# Pofut2 (GDP-fucose protein O-fucosyltransferase 2), Mus musculus

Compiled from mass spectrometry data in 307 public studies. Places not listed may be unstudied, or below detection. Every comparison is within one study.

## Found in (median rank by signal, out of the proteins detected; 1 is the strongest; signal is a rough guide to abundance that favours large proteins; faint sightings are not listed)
  lung fibroblasts  no. 500 of 7100 (1 study)
  NSC-34 cells  no. 810 of 6300 (1 study)
  cortical astrocytes  no. 860 of 6500 (1 study)
  lymph node fibroblastic reticular cells  no. 700 of 2800 (1 study)
  embryo head  no. 1300 of 7400 (1 study)
  B16-F10 cells  no. 1300 of 7400 (1 study)
  MIN6 cells  no. 1300 of 5600 (2 studies, 710 to 1800)
  C2C12 cells  no. 1500 of 6100 (2 studies, 1400 to 1500)
  pericytes  no. 1400 of 5000 (1 study)
  N9 microglia  no. 1500 of 6300 (1 study)
  pancreatic epithelial cells  no. 1500 of 5400 (1 study)
  skin fibroblasts  no. 1600 of 5400 (1 study)
  nucleus pulposus  no. 1400 of 4300 (1 study)
  ovary  no. 1800 of 6900 (2 studies, 1700 to 1900)
  calvarial osteoblasts  no. 1600 of 4800 (1 study)
  cardiac outflow tract  no. 1800 of 6200 (1 study)
  tenocytes  no. 1900 of 6200 (1 study)
  3T3-L1 adipocytes  no. 1300 of 3000 (1 study)
  fibroblasts  no. 1900 of 6400 (2 studies, 980 to 2800)
  B16 cells  no. 1800 of 5600 (1 study)
  testis  no. 2100 of 7200 (5 studies, 1600 to 2500)
  granulosa cells  no. 1400 of 3200 (1 study)
  embryonic fibroblasts  no. 2000 of 6400 (20 studies, middle half 1400 to 2400)
  back skin dermis  no. 1100 of 1900 (1 study)
  skin  no. 1900 of 5500 (2 studies, 1300 to 2500)
  C2C12 myoblasts  no. 1100 of 1700 (1 study)
  pancreatic islets  no. 2200 of 7200 (4 studies, 2100 to 2500)
  LLC cells  no. 2000 of 5500 (1 study)
  cerebrospinal fluid  no. 1200 of 1900 (1 study)
  C2C12 myotubes  no. 1700 of 3800 (3 studies, 1100 to 2100)
  podocytes  no. 2100 of 5500 (2 studies, 2000 to 2200)
  thoracic aorta  no. 2500 of 7900 (1 study)
  astrocytes  no. 2300 of 6800 (2 studies, 1900 to 2800)
  ML-1 cells  no. 2400 of 7000 (1 study)
  somites  no. 2500 of 7500 (1 study)
  anterior presomitic mesoderm  no. 2500 of 7500 (1 study)
  brain endothelial cells  no. 2200 of 5500 (3 studies, 1700 to 3100)
  ear dermis  no. 1300 of 2000 (1 study)
  mIMCD-3 cells  no. 2100 of 5100 (2 studies, 1600 to 2700)
  colon epithelium (Mus musculus with Citrobacter rodentium)  no. 2400 of 6300 (1 study)
  neuroblastoma tumor  no. 2800 of 8200 (2 studies, 2300 to 3300)
  bone marrow-derived macrophages  no. 2400 of 6200 (7 studies, 1900 to 2900)
  aortic root  no. 1500 of 2400 (1 study)
  aorta  no. 2100 of 4400 (3 studies, 1700 to 2300)
  primary myoblasts  no. 2200 of 5000 (2 studies, 1600 to 2800)
  glomeruli  no. 3100 of 9700 (1 study)
  KP-1 cells  no. 1900 of 3600 (1 study)
  pancreatic cancer cells  no. 2700 of 7100 (1 study)
  cardiomyocytes  no. 2400 of 5800 (2 studies, 1900 to 2900)
  epididymal white adipose tissue  no. 2500 of 6200 (3 studies, 1600 to 2800)
  kidney glomerulus  no. 3000 of 8800 (1 study)
  lung  no. 2500 of 6300 (13 studies, middle half 2100 to 3800)
  peritoneal macrophages  no. 2700 of 6800 (1 study)
  mesangial cells  no. 1900 of 3500 (1 study)
  skeletal muscle  no. 2800 of 7500 (2 studies, 2800 to 2900)
  NIH-3T3 cells  no. 2400 of 5300 (6 studies, 1700 to 3300)
  late 2-cell embryo  no. 2400 of 5200 (2 studies, 2000 to 2800)
  KPK cells  no. 2000 of 3700 (1 study)
  GT1-7 cells  no. 2100 of 3700 (1 study)
  NCU10K cells  no. 2100 of 3600 (1 study)
  colon  no. 3100 of 8200 (4 studies, 2900 to 5000)
  posterior presomitic mesoderm  no. 3000 of 7400 (1 study)
  hematopoietic progenitor cells  no. 2800 of 6600 (1 study)
  gonadal white adipocytes  no. 3000 of 7600 (1 study)
  cortical cultures (Mus musculus with Human alphaherpesvirus 1)  no. 2200 of 4100 (1 study)
  oocytes  no. 2100 of 3700 (1 study)
  retina  no. 2600 of 5300 (8 studies, middle half 2400 to 3100)
  neural stem cells  no. 2900 of 6500 (2 studies, 1900 to 3800)
  heart  no. 2700 of 5900 (7 studies, 1900 to 3400)
  liver sinusoidal endothelial cells  no. 2900 of 6500 (1 study)
  lung tumor  no. 2700 of 5500 (1 study)
  MII oocytes  no. 2600 of 5200 (2 studies, 2200 to 3000)
  kidney  no. 3100 of 7400 (6 studies, 1900 to 6200)
  hippocampal neurons  no. 3100 of 7300 (2 studies, 2500 to 3600)
  RAW264.7 cells  no. 2600 of 5100 (4 studies, 1100 to 3900)
  hepatoma cells  no. 3400 of 8600 (1 study)
  CLU177 cells  no. 2300 of 4100 (1 study)
  late 1-cell embryo  no. 2700 of 5200 (2 studies, 2300 to 3000)
  spinal cord macrophages  no. 3400 of 8400 (1 study)
  glomerulus  no. 2700 of 5300 (2 studies, 2600 to 2800)
  small intestine  no. 2900 of 6000 (2 studies, 2400 to 3500)
  MH22a cells  no. 3000 of 6300 (1 study)
  AML12 cells  no. 2900 of 5800 (2 studies, 2100 to 3600)
  subcutaneous white adipose tissue  no. 3000 of 6100 (3 studies, 2800 to 3300)
  Th2 cells  no. 3200 of 7200 (2 studies, 2500 to 4000)
  visceral adipose tissue  no. 3600 of 8700 (1 study)
  reprogrammed hepatocytes  no. 2400 of 3800 (1 study)
  sperm  no. 2500 of 4200 (1 study)
  adipose tissue  no. 3100 of 6500 (1 study)
  intestinal crypts  no. 2400 of 4100 (1 study)
  subcutaneous adipose tissue  no. 3600 of 8700 (1 study)
  macrophages  no. 2800 of 5500 (2 studies, 2700 to 3000)
  cortex  no. 3200 of 6700 (1 study)
  iKras PDAC cells  no. 2800 of 5100 (1 study)
  muscle stem cells  no. 3000 of 5900 (2 studies, 2700 to 3300)
  B cells  no. 3400 of 7500 (1 study)
  back skin  no. 2400 of 3600 (1 study)
  glomerular endothelial cells  no. 2500 of 4000 (1 study)
  forepaw  no. 2300 of 3500 (1 study)
  preosteoclasts  no. 3000 of 5600 (1 study)
  immortalized bone marrow-derived macrophages  no. 2800 of 4800 (2 studies, 2500 to 3000)
  cortical cultures  no. 2600 of 4200 (1 study)
  bEnd.3 cells  no. 2900 of 5300 (2 studies)
  diaphragm  no. 3200 of 6100 (1 study)
  small cell lung cancer cells  no. 3100 of 5700 (1 study)
  CD8+ T cells  no. 3500 of 7200 (4 studies, 810 to 4500)
  gonadal adipose tissue  no. 3400 of 6400 (1 study)
  sciatic nerve  no. 3500 of 6700 (4 studies, 1900 to 3900)
  sublingual gland  no. 2600 of 3900 (1 study)
  full-grown oocytes  no. 2800 of 4200 (1 study)
  kidney medullary cells  no. 2800 of 4200 (1 study)
  forebrain excitatory neurons  no. 2900 of 4700 (1 study)
  quadriceps muscle  no. 2700 of 4000 (1 study)
  mini-oocytes  no. 3300 of 6000 (1 study)
  thalamus  no. 4000 of 8800 (1 study)
  cultured microglia  no. 3600 of 7000 (1 study)
  cortical neurons  no. 3500 of 6500 (4 studies, 2800 to 5100)
  heart left ventricle  no. 3100 of 5000 (1 study)
  kidney tubules  no. 3400 of 6100 (2 studies, 2900 to 3900)
  right atrium  no. 3200 of 5500 (2 studies, 3100 to 3400)
  left atrium  no. 3200 of 5300 (2 studies, 3000 to 3400)
  liver-recruited macrophages  no. 3000 of 4600 (1 study)
  colon epithelial cells  no. 3700 of 6800 (3 studies, 3100 to 3800)
  brown adipose tissue  no. 3300 of 5300 (6 studies, 1300 to 4100)
  embryonic stem cells  no. 3700 of 6600 (10 studies, middle half 3000 to 3800)
  LM3 cells  no. 3500 of 5800 (1 study)
  brain  no. 3700 of 6600 (13 studies, middle half 3300 to 4500)
  MEF cells  no. 3300 of 5100 (1 study)
  spleen  no. 4100 of 7900 (6 studies, 2900 to 5300)
  proximal colon  no. 3600 of 5900 (1 study)
  large intestine  no. 4000 of 7300 (1 study)
  distal colon  no. 3600 of 6000 (1 study)
  spinal cord stem cell cultures  no. 3300 of 4900 (1 study)
  J774A.1 cells  no. 3700 of 5900 (1 study)
  Neuro-2a cells  no. 4100 of 7200 (2 studies, 3600 to 4600)
  hepatocytes  no. 4200 of 7700 (2 studies, 3800 to 4600)
  round spermatids  no. 4000 of 7000 (1 study)
  hypothalamus  no. 4100 of 7100 (3 studies, 2800 to 4300)
  cancer-associated fibroblasts  no. 3600 of 5500 (1 study)
  embryo  no. 3600 of 5400 (2 studies, 3300 to 3900)
  forebrain  no. 4300 of 7600 (1 study)
  ileum  no. 3800 of 6100 (1 study)
  BV-2 cells  no. 4400 of 8100 (1 study)
  lymph node T cells  no. 4100 of 7000 (1 study)
  pancreas  no. 4300 of 7400 (2 studies, 3800 to 4700)
  spermatogonia  no. 4200 of 7300 (1 study)
  MutuDC cells  no. 4000 of 6400 (1 study)
  γδT17 cells  no. 3900 of 6100 (1 study)
  mammary xenograft tumor (Homo sapiens with Mus musculus)  no. 4500 of 8100 (1 study)
  primary neurons  no. 4800 of 9200 (1 study)
  cerebellum  no. 4000 of 6600 (3 studies, 3500 to 4600)
  spinal cord neural stem cells  no. 3700 of 5400 (1 study)
  stomach  no. 4400 of 7700 (3 studies, 2400 to 4500)
  splenic red pulp macrophages  no. 4100 of 6400 (1 study)
  intestine  no. 4600 of 7800 (2 studies, 4400 to 4800)
  Hepa 1-6 cells  no. 4600 of 7800 (1 study)
  dorsal root ganglion  no. 4600 of 7900 (3 studies, 2500 to 4800)
  bone marrow inflammatory monocytes  no. 4300 of 6700 (1 study)
  IMG microglial cells  no. 4600 of 7700 (2 studies, 4500 to 4700)
  microglia  no. 4400 of 7200 (4 studies, 3800 to 4800)
  thymus  no. 4700 of 7900 (2 studies, 4200 to 5200)
  intestinal epithelial cells  no. 4500 of 7300 (1 study)
  liver  no. 4500 of 7100 (17 studies, middle half 3800 to 5000)
  hippocampus  no. 4600 of 7300 (5 studies, 3200 to 4900)
  prefrontal cortex  no. 4400 of 6400 (1 study)
  blood progenitor cells  no. 5000 of 8300 (1 study)
  cerebral cortex  no. 4600 of 7000 (5 studies, 3600 to 5000)
  CD4+ T cells  no. 4800 of 7400 (3 studies, 3600 to 5000)
  bone marrow  no. 4900 of 7600 (2 studies, 3700 to 6200)
  striatum  no. 5400 of 8800 (1 study)
  T cells  no. 5000 of 7400 (1 study)

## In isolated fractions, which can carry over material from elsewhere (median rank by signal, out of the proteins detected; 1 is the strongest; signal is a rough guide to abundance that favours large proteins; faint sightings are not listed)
  brain endothelial cells, extracellular vesicles  no. 34 of 4900 (1 study)
  mesothelial cells, membranes  no. 630 of 6000 (1 study)
  small intestinal epithelial cells, membranes  no. 740 of 6400 (1 study)
  hepatic stellate cells, membranes  no. 660 of 3900 (1 study)
  embryonic fibroblasts, membranes  no. 670 of 3700 (1 study)
  primary myoblasts, cytoplasm  no. 680 of 3800 (1 study)
  hepatic stellate cells, cytosol  no. 620 of 3100 (1 study)
  8661 pancreatic cancer cells, culture medium  no. 710 of 2600 (1 study)
  brain, extracellular vesicles  no. 860 of 3700 (1 study)
  small intestinal epithelial cells, cytosol  no. 1000 of 4900 (1 study)
  mesothelial cells, cytosol  no. 760 of 2600 (1 study)
  C2C12 cells, cytoplasm  no. 1500 of 6900 (1 study)
  bone marrow, membranes  no. 2000 of 8900 (1 study)

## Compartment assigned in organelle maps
  endoplasmic reticulum and golgi apparatus  E14TG2a cells

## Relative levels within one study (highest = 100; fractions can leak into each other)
  small intestine 100, heart 78, subcutaneous white adipose tissue 63, gonadal adipose tissue 63, down to liver 27
  sciatic nerve 100, dorsal root ganglion 48, paw skin 43, dorsal spinal cord 21
  fractions of 4T1 cells: motile vesicles 100, blebbisomes 21, 2800 g pellet 10, large extracellular vesicles 7, down to small extracellular vesicles 5

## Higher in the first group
  Zbed6 knockout vs wild type — C2C12 mouse myoblast cells — 1.7x
  CD3/CD28 activation for 24 h vs non-stimulated, empty vector — primary CD4+ T cells from mice transduced with an empty vector — 1.6x (n=4)
  CD3/CD28 activation for 48 h vs non-stimulated, empty vector — primary CD4+ T cells from mice transduced with an empty vector — 2.6x (n=4)
  Elp3 knockout vs control, both DMSO — mouse EPP2 pancreatic cancer cells with doxycycline-induced Cas9 — 1.6x (n=5)
  Ctu1 knockout vs control, both with 50 nM rapamycin — mouse EPP2 pancreatic cancer cells with doxycycline-induced Cas9 — 1.6x (n=5)
  50 nM rapamycin (40 h) vs DMSO in Ctu1 knockout cells — mouse EPP2 pancreatic cancer cells with doxycycline-induced Cas9 — 1.6x (n=5)
  heterozygous Chchd10 mutant knock-in vs wild type — heart tissue of mice — 2x (n=4)
  cardiac-specific Cox10 knockout vs wild type — heart of young mice — 1.5x (n=5)
  AAV wild-type Rbm20 vs PBS, in wild-type mice — hearts of mice — 1.3x (n=4)
  Rbm20-R636Q homozygous (DCM) vs wild type, both given PBS — hearts of mice — 1.4x (n=4)
  Rbm20 P635L knock-in vs wild type — NP-40 soluble fraction of left ventricles of 14-17 week old mice — 1.3x (n=6)
  Rbm20 R636Q knock-in vs wild type — NP-40 soluble fraction of left ventricles of 14-17 week old mice — 1.3x (n=6)
  CCl4 vs olive oil control — liver of male C57BL/6 mice — 1.5x (n=3)
  hepatocyte-specific Atg7 knockout vs control — cytoplasmic fraction of livers from 3-month-old C57BL/6 mice — 5.8x
  IgE, IL-4 and IL-33 vs untreated — cultured primary mouse mast cells — 2x (n=4)
  APP NL-G-F knock-in vs wild type, 12 months old — CD11b-positive microglia isolated from cerebrum of mice — 1.7x (n=3)
  cycloheximide vs control — mouse NIH/3T3 fibroblasts — 1.5x (n=4)
  zygotene vs leptotene spermatocytes — sorted male germ cells from mouse testis — 2.2x (n=3)
  early diplotene vs late pachytene spermatocytes — sorted male germ cells from mouse testis — 1.7x (n=3)

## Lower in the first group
  trametinib plus nintedanib (3 days) vs untreated — secreted proteins in concentrated culture supernatant of mouse 9091 pancreatic cancer cells — 3.5x (n=3)
  trametinib plus nintedanib (7 days) vs untreated — secreted proteins in concentrated culture supernatant of mouse 9091 pancreatic cancer cells — 3.4x (n=3)
  high-fat diet vs normal chow diet — interscapular brown adipose tissue of mice — 1.7x (n=4)
  day 3 vs day 0 of reprogramming, CYLD-deficient — mouse embryonic fibroblasts and early iPSC colonies during reprogramming with Yamanaka factors — 1.6x (n=3)
  72 h vs 0 h — mouse embryonic stem cell-derived gastruloids — quantified only in 0 h (n=3)
  4 weeks vs 1 week of age — kidney of C57BL/6J mice — 3x (n=10)
  Slc33a1 knockout with empty vector vs Slc33a1 cDNA add-back — Slc33a1 knockout KPK mouse lung cancer cells — 1.4x (n=3)
  NPLC0393 vs no NPLC0393, both with CCl4 — liver of male C57BL/6 mice — 1.3x (n=3)
  32 °C vs 37 °C, both in 350 mOsm/l medium — quiescent primary lung fibroblasts from mice, grown to confluence in culture — 1.4x (n=2)
  BB94 vs DMSO — conditioned medium of cultured pancreatic cancer cells derived from KPCP mouse tumors — 2.1x (n=3)
  14-week-old vs 4-week-old females — paw skin (dermis and epidermis) of C57BL/6J mice — 1.7x (n=4)
  14-week-old vs 4-week-old females — sciatic nerve of C57BL/6J mice — 1.9x (n=3)

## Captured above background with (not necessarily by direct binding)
  TurboID pull-down vs general negative control — TurboID streptavidin pull-downs from mouse embryonic fibroblast cells — 2.5x (n=5)

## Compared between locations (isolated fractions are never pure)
  MoVes vs small EVs — extracellular vesicles from mouse 4T1 breast cancer cells — 22x higher (n=3)
  MoVes vs large EVs — extracellular vesicles from mouse 4T1 breast cancer cells — 12x higher (n=3)
  brain capillary fraction vs whole brain lysate — Mus musculus — 1.7x higher (n=4)
  lung vs liver, ZT7 — Mus musculus nuclear extract — quantified only in Lung ZT7 (n=3)